Bin3 Protein A pull-down versus untagged control in Schizosaccharomyces pombe

Bin3 is the fission yeast homolog of human MePCE, an enzyme that adds a methyl phosphate cap to the 5' end of certain non-coding RNAs. Here Bin3 carrying a Protein A tag was captured from native S. pombe cell lysates on IgG-coated beads, and the co-purifying proteins were compared with those from the same pull-down on untagged wild-type cells. Pof8 is a LARP7-family protein and a component of the fission yeast telomerase complex, which also contains the telomerase RNA.

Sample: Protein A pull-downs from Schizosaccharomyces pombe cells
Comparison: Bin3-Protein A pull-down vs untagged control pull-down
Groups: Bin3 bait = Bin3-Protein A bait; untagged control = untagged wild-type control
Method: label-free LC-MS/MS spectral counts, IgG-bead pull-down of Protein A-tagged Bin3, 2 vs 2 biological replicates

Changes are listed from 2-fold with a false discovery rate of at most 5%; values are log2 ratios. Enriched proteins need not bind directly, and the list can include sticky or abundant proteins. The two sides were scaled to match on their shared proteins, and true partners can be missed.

Of 640 proteins compared, 47 were enriched.

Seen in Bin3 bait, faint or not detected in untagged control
pof8 (La-related protein 7 homolog)	2/2 replicates
SPBC2A9.10 (Probable RNA methyltransferase C2A9.10)	2/2 replicates
lsm8 (LSM2-LSM8 complex subunit lsm8)	2/2 replicates
lsm3 (LSM complex subunit lsm3)	2/2 replicates
SPCC18B5.09c (Uncharacterized protein C18B5.09c)	2/2 replicates
SPBC1861.04c (Uncharacterized RNA-binding protein C1861.04c)	2/2 replicates
lsm6 (LSM complex subunit lsm6)	2/2 replicates
lsm7 (LSM complex subunit lsm7)	2/2 replicates
pop1 (Ribonucleases P/MRP protein subunit pop1)	2/2 replicates
lsm2 (LSM complex subunit lsm2)	2/2 replicates
vgl1 (Vigilin 1)	2/2 replicates
rpl1702 (Large ribosomal subunit protein uL22B)	2/2 replicates
sla1 (La protein homolog)	2/2 replicates
trt1 (Telomerase reverse transcriptase)	2/2 replicates
erb1 (Ribosome biogenesis protein erb1)	2/2 replicates
aco2 (Aconitase-ribosomal protein bL21m fusion protein)	2/2 replicates
SPBC13G1.02 (Probable mannose-1-phosphate guanyltransferase)	2/2 replicates
lsm5 (LSM complex subunit lsm5)	2/2 replicates
SPBC28F2.11 (HMG box-containing protein C28F2.11)	2/2 replicates
est1 (Telomere elongation protein est1)	2/2 replicates
byr3 (Cellular nucleic acid-binding protein homolog)	2/2 replicates
SPBC3D6.12 (Uncharacterized WD repeat-containing protein C3D6.12)	2/2 replicates
brx1 (Ribosome biogenesis protein brx1)	2/2 replicates
prp19 (Pre-mRNA-processing factor 19)	2/2 replicates
spp42 (Pre-mRNA-splicing factor spp42)	2/2 replicates
rpl3802 (Large ribosomal subunit protein eL38B)	2/2 replicates
nop16 (Nucleolar protein 16)	2/2 replicates
top1 (DNA topoisomerase 1)	2/2 replicates
nop12 (Nucleolar protein 12)	2/2 replicates
cwf22 (Pre-mRNA-splicing factor cwf22)	2/2 replicates
SPCC1827.05c (Uncharacterized RNA-binding protein C1827.05c)	2/2 replicates
SPBC1711.16 (Uncharacterized WD repeat-containing protein C17D11.16)	2/2 replicates
ths1 (Threonine--tRNA ligase, cytoplasmic)	2/2 replicates
tom70 (Probable mitochondrial import receptor subunit tom70)	2/2 replicates
sme1 (Small nuclear ribonucleoprotein E)	2/2 replicates
cka1 (Casein kinase II subunit alpha)	2/2 replicates
nsa1 (Ribosome biogenesis protein nsa1)	2/2 replicates
elf1 (mRNA export factor elf1)	2/2 replicates
smb1 (Small nuclear ribonucleoprotein-associated protein B)	2/2 replicates
nxt3 (Putative G3BP-like protein)	2/2 replicates
dbp9 (ATP-dependent RNA helicase dbp9)	2/2 replicates
mrt4 (Ribosome assembly factor mrt4)	2/2 replicates
new2 (Uncharacterized protein new2)	2/2 replicates
lrs1 (Putative leucine--tRNA ligase, cytoplasmic)	2/2 replicates
tif225 (Translation initiation factor eIF2B subunit epsilon)	2/2 replicates
rnc1 (RNA-binding protein rnc1)	2/2 replicates
SPBC365.04c (Uncharacterized RNA-binding protein C365.04c)	2/2 replicates

The bait itself, listed as the probable RNA methyltransferase SPBC2A9.10, is recovered only with the tag, together with the LARP7 homolog Pof8 and several subunits of the Lsm2-8 ring. The Lsm2-8 ring binds the 3' end of the telomerase RNA, so these partners fit a Bin3-Pof8 telomerase assembly. The La protein Sla1 and the RNase P/MRP subunit Pop1 also co-purify. Because the lysates were not treated with nuclease, some of these partners may be held to Bin3 through shared RNA rather than direct contact.